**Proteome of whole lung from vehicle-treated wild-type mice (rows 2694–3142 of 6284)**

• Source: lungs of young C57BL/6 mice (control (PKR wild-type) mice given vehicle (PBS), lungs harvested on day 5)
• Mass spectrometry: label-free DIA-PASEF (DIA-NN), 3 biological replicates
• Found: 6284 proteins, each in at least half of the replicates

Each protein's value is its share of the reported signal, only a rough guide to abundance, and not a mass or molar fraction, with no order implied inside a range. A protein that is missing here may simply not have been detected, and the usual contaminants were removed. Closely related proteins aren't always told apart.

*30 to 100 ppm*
Angio-associated migratory protein (Aamp); Phospholipid-transporting ATPase ABCA3 (Abca3); ABI family member 3 binding protein (Abi3bp); Disintegrin and metalloproteinase domain-containing protein 17 (Adam17); Double-stranded RNA-specific adenosine deaminase (Adar); Acireductone dioxygenase (Adi1); Activity-dependent neuroprotector homeobox protein (Adnp); ADP-ribosylhydrolase ARH1 (Adprh); ADP-ribosylhydrolase ARH3 (Adprs); Aftiphilin (Aftph); Arf-GAP with GTPase, ANK repeat and PH domain-containing protein 3 (Agap3); Acylglycerol kinase, mitochondrial (Agk); Protein argonaute-1 (Ago1); Alpha-2-HS-glycoprotein (Ahsg); Adenylate kinase 8 (Ak8); Delta-1-pyrroline-5-carboxylate synthase (Aldh18a1); Polyunsaturated fatty acid lipoxygenase ALOX15 (Alox15); AMP deaminase 3 (Ampd3); Rabankyrin-5 (Ankfy1); Ankyrin repeat domain-containing protein 17 (Ankrd17); Serine/threonine-protein phosphatase 6 regulatory ankyrin repeat subunit A (Ankrd28); Annexin A8 (Anxa8); Apoptotic protease-activating factor 1 (Apaf1); Adipocyte plasma membrane-associated protein (Apmap); RNA helicase aquarius (Aqr); ADP-ribosylation factor GTPase-activating protein 2 (Arfgap2); Arginine and glutamate-rich protein 1 (Arglu1).
Rho GTPase-activating protein 45 (Arhgap45); Rho GTPase-activating protein 6 (Arhgap6); Rho guanine nucleotide exchange factor 15 (Arhgef15); Rho guanine nucleotide exchange factor 17 (Arhgef17); Armadillo repeat-containing protein 10 (Armc10); Armadillo repeat-containing protein 8 (Armc8); Arylsulfatase B (Arsb); Arf-GAP with SH3 domain, ANK repeat and PH domain-containing protein 1 (Asap1); Arf-GAP with SH3 domain, ANK repeat and PH domain-containing protein 2 (Asap2); Aspartyl/asparaginyl beta-hydroxylase (Asph); Asporin (Aspn); Cysteine protease ATG4B (Atg4b); Sodium/potassium-transporting ATPase subunit beta-1 (Atp1b1); ATP synthase F(0) complex subunit k, mitochondrial (Atp5mk); V-type proton ATPase subunit d 1 (Atp6v0d1); Beta-1,4 N-acetylgalactosaminyltransferase 1 (B4galnt1); BRISC and BRCA1-A complex member 2 (Babam2); BAG family molecular chaperone regulator 5 (Bag5); Tyrosine-protein kinase BAZ1B (Baz1b); Pre-mRNA-splicing factor SPF27 (Bcas2); B-cell CLL/lymphoma 7 protein family member C (Bcl7c); Protein bicaudal D homolog 2 (Bicd2); BMP-2-inducible protein kinase (Bmp2k); BSD domain-containing protein 1 (Bsdc1); Complement C2 (C2); Carbonic anhydrase-related protein (Ca8); Calcyclin-binding protein (Cacybp).
Calcitonin gene-related peptide type 1 receptor (Calcrl); Calcium/calmodulin-dependent protein kinase type II subunit gamma (Camk2g); Caspase-6 (Casp6); Core-binding factor subunit beta (Cbfb); Chromobox protein homolog 3 (Cbx3); Coiled-coil and C2 domain-containing protein 1A (Cc2d1a); Cell division cycle and apoptosis regulator protein 1 (Ccar1); CD44 antigen (Cd44); H-2 class II histocompatibility antigen gamma chain (Cd74); Ubiquitin-conjugating enzyme E2 R1 (Cdc34); Cilia- and flagella-associated protein 418 (Cfap418); CGG triplet repeat-binding protein 1 (Cggbp1); Cytoskeleton-associated protein 5 (Ckap5); CLIP-associating protein 2 (Clasp2); ATP-dependent Clp protease proteolytic subunit, mitochondrial (Clpp); Clustered mitochondria protein homolog (Cluh); Chemerin-like receptor 1 (Cmklr1); Conserved oligomeric Golgi complex subunit 8 (Cog8); Collagen alpha-1(III) chain (Col3a1); COP9 signalosome complex subunit 3 (Cops3); Coenzyme Q10A (Coq10a); 2-methoxy-6-polyprenyl-1,4-benzoquinol methylase, mitochondrial (Coq5); Atypical kinase COQ8A, mitochondrial (Coq8a); Ubiquinone biosynthesis protein COQ9, mitochondrial (Coq9); Cytochrome c oxidase subunit 7A1, mitochondrial (Cox7a1); Cleavage and polyadenylation specificity factor subunit 2 (Cpsf2); Cleavage and polyadenylation specificity factor subunit 7 (Cpsf7).
CREB-regulated transcription coactivator 3 (Crtc3); Cysteine and glycine-rich protein 2 (Csrp2); C-terminal-binding protein 2 (Ctbp2); RNA polymerase II subunit A C-terminal domain phosphatase (Ctdp1); Cystathionine gamma-lyase (Cth); Beta-catenin-like protein 1 (Ctnnbl1); Fractalkine (Cx3cl1); Coxsackievirus and adenovirus receptor homolog (Cxadr); Cytochrome P450 (Cyp2b13); Disabled homolog 2-interacting protein (Dab2ip); Death-associated protein kinase 2 (Dapk2); Drebrin (Dbn1); DDB1- and CUL4-associated factor 8 (Dcaf8); ATP-dependent RNA helicase DDX42 (Ddx42); DENN domain-containing protein 10 (Dennd10); Diacylglycerol kinase zeta (Dgkz); Short-chain dehydrogenase/reductase 3 (Dhrs3); ATP-dependent RNA helicase DHX29 (Dhx29); ATP-dependent DNA/RNA helicase DHX36 (Dhx36); Disco-interacting protein 2 homolog B (Dip2b); DIS3-like exonuclease 2 (Dis3l2); H/ACA ribonucleoprotein complex subunit DKC1 (Dkc1); Dematin (Dmtn); Dynein axonemal heavy chain 5 (Dnah5); DnaJ homolog subfamily A member 4 (Dnaja4); DnaJ homolog subfamily C member 2 (Dnajc2); Dihydropyrimidinase-related protein 5 (Dpysl5).
D-aminoacyl-tRNA deacylase 1 (Dtd1); Dystrobrevin alpha (Dtna); Enoyl-CoA delta isomerase 2 (Eci2); Elongation factor-like GTPase 1 (Efl1); Peroxisomal bifunctional enzyme (Ehhadh); Eukaryotic translation initiation factor 2B, subunit 3 (Eif2b3); Eukaryotic translation initiation factor 2 subunit 2 (Eif2s2); Eukaryotic translation initiation factor 3 subunit J-A (Eif3j1/Eif3j2); EARP and GARP complex-interacting protein 1 (Eipr1); Endoglin (Eng); Enolase-phosphatase E1 (Enoph1); Alpha-endosulfine (Ensa); Endoplasmic reticulum-Golgi intermediate compartment protein 1 (Ergic1); Transcription factor ETV6 (Etv6); RNA-binding protein EWS (Ewsr1); Exocyst complex component 1 (Exoc1); Exocyst complex component 7 (Exoc7); Exosome complex component 10 (Exosc10); Exosome complex component MTR3 (Exosc6); Exosome complex exonuclease RRP42 (Exosc7); Oxaloacetate tautomerase Fahd2a, mitochondrial (Fahd2a); Protein FAM234A (Fam234a); Protein FAM241B (Fam241b); Protein FAM91A1 (Fam91a1); rRNA 2'-O-methyltransferase fibrillarin (Fbl); F-box/LRR-repeat protein 20 (Fbxl20); FHF complex subunit HOOK interacting protein 2A (Fhip2a).
Pre-mRNA 3'-end-processing factor FIP1 (Fip1l1); FAD synthase (Flad1); Formin-like protein 1 (Fmnl1); Formin-like protein 3 (Fmnl3); Protein farnesyltransferase/geranylgeranyltransferase type-1 subunit alpha (Fnta); Protein farnesyltransferase subunit beta (Fntb); Alpha-ketoglutarate-dependent dioxygenase FTO (Fto); RNA-binding protein FXR2 (Fxr2); Lysosomal alpha-glucosidase (Gaa); Galactocerebrosidase (Galc); Galactose mutarotase (Galm); Polypeptide N-acetylgalactosaminyltransferase 2 (Galnt2); GTPase-activating protein and VPS9 domain-containing protein 1 (Gapvd1); Ribosome-releasing factor 2, mitochondrial (Gfm2); PDZ domain-containing protein GIPC2 (Gipc2); Glia maturation factor gamma (Gmfg); Guanine nucleotide-binding protein G(i) subunit alpha-1 (Gnai1); Bifunctional UDP-N-acetylglucosamine 2-epimerase/N-acetylmannosamine kinase (Gne); Golgin subfamily A member 4 (Golga4); Golgin subfamily A member 7 (Golga7); Golgi autoantigen, golgin subfamily b, macrogolgin 1 (Golgb1); General transcription factor 3C polypeptide 4 (Gtf3c4); General transcription factor 3C polypeptide 5 (Gtf3c5); Histone deacetylase 4 (Hdac4); HEAT repeat-containing protein 5A (Heatr5a); Beta-hexosaminidase subunit alpha (Hexa); 4-hydroxy-2-oxoglutarate aldolase, mitochondrial (Hoga1).
Heat shock factor-binding protein 1 (Hsbp1); Hydroxysteroid dehydrogenase-like protein 2 (Hsdl2); Hsp70-binding protein 1 (Hspbp1); Antiviral innate immune response effector IFIT1 (Ifit1); Interferon-induced protein with tetratricopeptide repeats 3 (Ifit3); Intraflagellar transport protein 172 homolog (Ift172); Immunoglobulin kappa variable 5-39 (Igkv5-39); Protein Red (Ik); Interleukin-1 receptor accessory protein (Il1rap); Phosphatidylinositol 3,4,5-trisphosphate 5-phosphatase 1 (Inpp5d); IQ motif and SEC7 domain-containing protein 1 (Iqsec1); Interferon regulatory factor 2-binding protein 1 (Irf2bp1); Immunity-related GTPase family M protein 1 (Irgm1); Integrin beta-2-like protein (Itgb2l); Integrin beta-3 (Itgb3); Protein ITPRID2 (Itprid2); E3 ubiquitin-protein ligase KCMF1 (Kcmf1); Lysine-specific histone demethylase 1A (Kdm1a); Kinesin-like protein KIF1B (Kif1b); Kinesin-associated protein 3 (Kifap3); Krueppel-like factor 13 (Klf13); Laminin subunit alpha-2 (Lama2); Ragulator complex protein LAMTOR5 (Lamtor5); La-related protein 1 (Larp1); La-related protein 4 (Larp4); La-related protein 4B (Larp4b); Lysosomal cobalamin transport escort protein LMBD1 (Lmbrd1).
Serine/threonine-protein kinase LMTK2 (Lmtk2); Endoplasmic reticulum junction formation protein lunapark (Lnpk); LRAT domain containing 1 (Lratd2); Leucine-rich repeat and calponin homology domain-containing protein 4 (Lrch4); Leucine-rich repeat-containing protein 20 (Lrrc20); Leucine-rich repeat-containing protein 57 (Lrrc57); Volume-regulated anion channel subunit LRRC8C (Lrrc8c); Leucine-rich repeat flightless-interacting protein 1 (Lrrfip1); Leucine-rich repeat serine/threonine-protein kinase 2 (Lrrk2); U6 snRNA-associated Sm-like protein LSm4 (Lsm4); Protein LZIC (Lzic); Mitotic spindle assembly checkpoint protein MAD1 (Mad1l1); Membrane-associated guanylate kinase, WW and PDZ domain-containing protein 1 (Magi1); Beta-mannosidase (Manba); Dual specificity mitogen-activated protein kinase kinase 4 (Map2k4); Microtubule-associated protein 6 (Map6); MAP7 domain-containing protein 1 (Map7d1); MAP kinase-activated protein kinase 2 (Mapkapk2); Mutated in colorectal cancers (Mcc); Methylmalonyl-CoA epimerase, mitochondrial (Mcee); Multiple coagulation factor deficiency protein 2 homolog (Mcfd2); DNA replication licensing factor MCM3 (Mcm3); DNA replication licensing factor MCM7 (Mcm7); Protein MEMO1 (Memo1); Microfibrillar-associated protein 1A (Mfap1a/Mfap1b); Major facilitator superfamily domain-containing protein 10 (Mfsd10); Transport and Golgi organization protein 1 homolog (Mia3).
Mid1-interacting protein 1 (Mid1ip1); Mesoderm induction early response protein 1 (Mier1); Protein MIX23 (Mix23); Myeloid leukemia factor 2 (Mlf2); Malonyl-CoA decarboxylase, mitochondrial (Mlycd); Methylmalonic aciduria type A homolog, mitochondrial (Mmaa); Molybdenum cofactor biosynthesis protein 1 (Mocs1); Macrophage-expressed gene 1 protein (Mpeg1); Double-strand break repair protein MRE11 (Mre11); Small ribosomal subunit protein mS26 (Mrps26); DNA mismatch repair protein Msh2 (Msh2); Methionine-R-sulfoxide reductase B3, mitochondrial (Msrb3); Metastasis-associated protein MTA3 (Mta3); Mitochondrial carrier homolog 1 (Mtch1); Mitochondrial carrier homolog 2 (Mtch2); Microtubule cross-linking factor 2 (Mtcl2); Phosphatidylinositol-3,5-bisphosphate 3-phosphatase MTMR2 (Mtmr2); Serine/threonine-protein kinase mTOR (Mtor); Metaxin-2 (Mtx2); Matrix-remodeling-associated protein 7 (Mxra7); Matrix remodeling-associated protein 8 (Mxra8); Myeloid-derived growth factor (Mydgf); Myosin light chain 1/3, skeletal muscle isoform (Myl1); Unconventional myosin-If (Myo1f); Unconventional myosin-Vb (Myo5b); N-alpha-acetyltransferase 15, NatA auxiliary subunit (Naa15); N-alpha-acetyltransferase 25, NatB auxiliary subunit (Naa25).
NEDD8-activating enzyme E1 regulatory subunit (Nae1); N-acylneuraminate-9-phosphatase (Nanp); Arylamine N-acetyltransferase 2 (Nat2); Nuclear cap-binding protein subunit 1 (Ncbp1); Protein NDNF (Ndnf); NADH dehydrogenase [ubiquinone] 1 alpha subcomplex subunit 5 (Ndufa5); NADH dehydrogenase [ubiquinone] 1 beta subcomplex subunit 10 (Ndufb10); E3 ubiquitin-protein ligase NEDD4-like (Nedd4l); Peptide-N(4)-(N-acetyl-beta-glucosaminyl)asparagine amidase (Ngly1); NHS-like protein 2 (Nhsl2); NF-kappa-B inhibitor-interacting Ras-like protein 2 (Nkiras2); Nucleoside diphosphate kinase homolog 7 (Nme7); NmrA-like family domain-containing protein 1 (Nmral1); COUP transcription factor 2 (Nr2f2); Nardilysin (Nrdc); Nuclear respiratory factor 1 (Nrf1); Peroxisomal coenzyme A diphosphatase NUDT7 (Nudt7); Nuclear pore complex protein Nup133 (Nup133); Nuclear pore complex protein Nup160 (Nup160); Nucleoporin 205 (Nup205); Nucleoporin p58/p45 (Nup58); Nuclear pore complex protein Nup88 (Nup88); Nuclear RNA export factor 1 (Nxf1); Nucleoredoxin (Nxn); ADP-ribose glycohydrolase OARD1 (Oard1); OCIA domain-containing protein 1 (Ociad1); Occludin (Ocln).
Inositol polyphosphate 5-phosphatase OCRL (Ocrl); UDP-N-acetylglucosamine--peptide N-acetylglucosaminyltransferase 110 kDa subunit (Ogt); OTU domain-containing protein 4 (Otud4); Deubiquitinase OTUD6B (Otud6b); Oxidation resistance protein 1 (Oxr1); Peptidyl-glycine alpha-amidating monooxygenase (Pam); Bifunctional 3'-phosphoadenosine 5'-phosphosulfate synthase 2 (Papss2); Protein mono-ADP-ribosyltransferase PARP4 (Parp4); Protein mono-ADP-ribosyltransferase PARP9 (Parp9); PRKC apoptosis WT1 regulator protein (Pawr); Pterin-4-alpha-carbinolamine dehydratase 2 (Pcbd2); Ethanolamine-phosphate cytidylyltransferase (Pcyt2); Phosducin-like protein 3 (Pdcl3); Platelet-derived growth factor receptor alpha (Pdgfra); Protein disulfide-isomerase A5 (Pdia5); [Pyruvate dehydrogenase (acetyl-transferring)] kinase isozyme 3, mitochondrial (Pdk3); PDZ and LIM domain protein 4 (Pdlim4); Pyruvate dehydrogenase phosphatase regulatory subunit, mitochondrial (Pdpr); Sister chromatid cohesion protein PDS5 homolog A (Pds5a); Sister chromatid cohesion protein PDS5 homolog B (Pds5b); Inactive tyrosine-protein kinase PEAK1 (Peak1); Glucose 1,6-bisphosphate synthase (Pgm2l1); 5-phosphohydroxy-L-lysine phospho-lyase (Phykpl); Phosphoinositide 3-kinase regulatory subunit 4 (Pik3r4); Membrane-associated phosphatidylinositol transfer protein 2 (Pitpnm2); Presequence protease, mitochondrial (Pitrm1); Plakophilin-2 (Pkp2).
1-phosphatidylinositol 4,5-bisphosphate phosphodiesterase gamma-2 (Plcg2); Pleckstrin homology domain-containing family A member 1 (Plekha1); Pleckstrin homology domain-containing family A member 7 (Plekha7); Pleckstrin homology domain-containing family O member 2 (Plekho2); Polyribonucleotide nucleotidyltransferase 1, mitochondrial (Pnpt1); Podocalyxin (Podxl); Protein POF1B (Pof1b); Protein O-glucosyltransferase 3 (Poglut3); Polymerase delta-interacting protein 2 (Poldip2); DNA-directed RNA polymerase II subunit RPB1 (Polr2a); DNA-directed RNA polymerase II subunit RPB2 (Polr2b); Amidophosphoribosyltransferase (Ppat); Phosphopantothenoylcysteine decarboxylase (Ppcdc); Ppfia1 protein (Ppfia1); Peptidyl-prolyl cis-trans isomerase H (Ppih); Protein phosphatase 1H (Ppm1h); Serine/threonine-protein phosphatase 2A 56 kDa regulatory subunit beta isoform (Ppp2r5b); Serine/threonine-protein phosphatase 6 regulatory subunit 1 (Ppp6r1); Phosphatidylinositol 3,4,5-trisphosphate-dependent Rac exchanger 1 protein (Prex1); Protein kinase C alpha type (Prkca); Protein kinase C eta type (Prkch); Proline dehydrogenase 1, mitochondrial (Prodh); Vitamin K-dependent protein S (Pros1); Myeloblastin (Prtn3); Exopolyphosphatase PRUNE1 (Prune1); Prosaposin (Psap); Phosphoserine aminotransferase (Psat1).
Proteasome activator complex subunit 3 (Psme3); PSME3-interacting protein (Psme3ip1); Phosphoserine phosphatase (Psph); N-acetyltaurine hydrolase (Pter); Protein-tyrosine kinase 2-beta (Ptk2b); Tyrosine-protein phosphatase non-receptor type 1 (Ptpn1); Receptor-type tyrosine-protein phosphatase C (Ptprc); Receptor-type tyrosine-protein phosphatase epsilon (Ptpre); Parvalbumin alpha (Pvalb); Glycogen phosphorylase, liver form (Pygl); Ras-related protein Rab-27A (Rab27a); Ras-related protein Rab-32 (Rab32); Rab3 GTPase-activating protein catalytic subunit (Rab3gap1); Rab GTPase-binding effector protein 1 (Rabep1); Rab-like protein 6 (Rabl6); Rap1 GTPase-activating protein 1 (Rap1gap); Ras-related protein Rap-2a (Rap2a); Rap guanine nucleotide exchange factor 3 (Rapgef3); RNA-binding protein 12B-A (Rbm12b1); Pre-mRNA-splicing factor RBM22 (Rbm22); Retinol-binding protein 4 (Rbp4); CapZ-interacting protein (Rcsd1); RalBP1-associated Eps domain-containing protein 1 (Reps1); Protein RER1 (Rer1); Regucalcin (Rgn); Mitochondrial Rho GTPase 1 (Rhot1); Rho family-interacting cell polarization regulator 1 (Ripor1).
E3 ubiquitin-protein ligase RNF213 (Rnf213); Ring finger protein 39 (Rnf39); Roundabout homolog 4 (Robo4); Large ribosomal subunit protein uL22 (Rpl17); Ribosomal protein eL22-like 1 (Rpl22l1); Ribonuclease P protein subunit p30 (Rpp30); Ribosomal protein S6 kinase alpha-3 (Rps6ka3); Ribosomal protein S6 kinase beta-1 (Rps6kb1); Protein S100-A4 (S100a4); Protein SAAL1 (Saal1); SUMO-activating enzyme subunit 1 (Sae1); SAM and SH3 domain-containing protein 1 (Sash1); Thialysine N-epsilon-acetyltransferase (Sat2); Myotubularin-related protein 5 (Sbf1); SCY1-like protein 2 (Scyl2); Stromal cell-derived factor 2-like protein 1 (Sdf2l1); Protein transport protein Sec24A (Sec24a); Protein transport protein Sec61 subunit beta (Sec61b); Protein adenylyltransferase SelO, mitochondrial (Selenoo); Semaphorin-7A (Sema7a); Septin-10 (Septin10); Corticosteroid-binding globulin (Serpina6); Actin-histidine N-methyltransferase (Setd3); Histone-lysine N-methyltransferase SETD7 (Setd7); Splicing factor 3B subunit 5 (Sf3b5); Surfactant protein C (Sftpc); Small glutamine-rich tetratricopeptide repeat-containing protein alpha (Sgta).
SH3 and PX domain-containing protein 2A (Sh3pxd2a); SHC-transforming protein 1 (Shc1); Serine hydroxymethyltransferase, cytosolic (Shmt1); Paired amphipathic helix protein Sin3a (Sin3a); Tyrosine-protein phosphatase non-receptor type substrate 1 (Sirpa); Electrogenic aspartate/glutamate antiporter SLC25A13, mitochondrial (Slc25a13); Mitochondrial adenyl nucleotide antiporter SLC25A24 (Slc25a24); Solute carrier family 25 member 35 (Slc25a35); Sodium- and chloride-dependent neutral and basic amino acid transporter B(0+) (Slc6a14); SRA stem-loop-interacting RNA-binding protein, mitochondrial (Slirp); Mothers against decapentaplegic homolog 4 (Smad4); U5 small nuclear ribonucleoprotein 40 kDa protein (Snrnp40); Small nuclear ribonucleoprotein Sm D2 (Snrpd2); Sorting nexin-15 (Snx15); Sorbin and SH3 domain-containing protein 2 (Sorbs2); Maspardin (Spg21); SLIT-ROBO Rho GTPase-activating protein 2 (Srgap2); Signal recognition particle receptor subunit beta (Srprb); Serine and arginine-rich splicing factor 11 (Srsf11); Serine/arginine-rich splicing factor 4 (Srsf4); Protein phosphatase Slingshot homolog 3 (Ssh3); STAM-binding protein (Stambp); Serine/threonine-protein kinase 3 (Stk3); Syntaxin-16 (Stx16); Synaptojanin-1 (Synj1); Synaptotagmin-like protein 4 (Sytl4); SUZ RNA-binding domain-containing (Szrd1).
TGF-beta-activated kinase 1 and MAP3K7-binding protein 1 (Tab1); Transforming acidic coiled-coil-containing protein 2 (Tacc2); TBC1 domain family member 1 (Tbc1d1); Transducin beta-like protein 2 (Tbl2); Transcobalamin-2 (Tcn2); Thrombospondin-3 (Thbs3); Tight junction protein ZO-3 (Tjp3); Transmembrane emp24 domain-containing protein 4 (Tmed4); Transmembrane protein 126A (Tmem126a); Trimethyllysine dioxygenase, mitochondrial (Tmlhe); Tumor necrosis factor alpha-induced protein 8 (Tnfaip8); Target of EGR1 protein 1 (Toe1); Tumor protein D52 (Tpd52); Tripeptidyl-peptidase 1 (Tpp1); Tripartite motif-containing protein 16 (Trim16); Thyroid hormone receptor interactor 11 (Trip11); non-specific serine/threonine protein kinase (Trp53rka); Tetratricopeptide repeat protein 4 (Ttc4); Tubulin gamma-1 chain (Tubg1/Tubg2); Alpha-taxilin (Txlna); Ubiquitin-conjugating enzyme E2 R2 (Ube2r2); Ubiquitin carboxyl-terminal hydrolase 24 (Usp24); Spermatogenesis-defective protein 39 homolog (Vipas39); Vacuolar ATPase assembly protein VMA22 (Vma22); Vacuolar protein sorting-associated protein 33B (Vps33b); Vacuolar protein sorting-associated protein 45 (Vps45); Vacuolar protein sorting-associated protein 51 homolog (Vps51).
Vesicle transport through interaction with t-SNAREs homolog 1A (Vti1a); WASH complex subunit 2 (Washc2); Actin nucleation-promoting factor WASL (Wasl); WD repeat-containing protein 18 (Wdr18); WD repeat-containing protein 5 (Wdr5); tRNA (34-2'-O)-methyltransferase regulator WDR6 (Wdr6); Methylosome protein WDR77 (Wdr77); WD repeat-containing protein 82 (Wdr82); NEDD4-like E3 ubiquitin-protein ligase WWP1 (Wwp1); Exportin-5 (Xpo5); X-ray repair cross-complementing protein 5 (Xrcc5); Tyrosine-protein kinase Yes (Yes1); YTH domain-containing family protein 3 (Ythdf3); Protein archease (Zbtb8os); Zinc finger FYVE domain-containing protein 16 (Zfyve16); Zinc finger FYVE domain-containing protein 21 (Zfyve21); Zinc finger protein ZPR1 (Zpr1).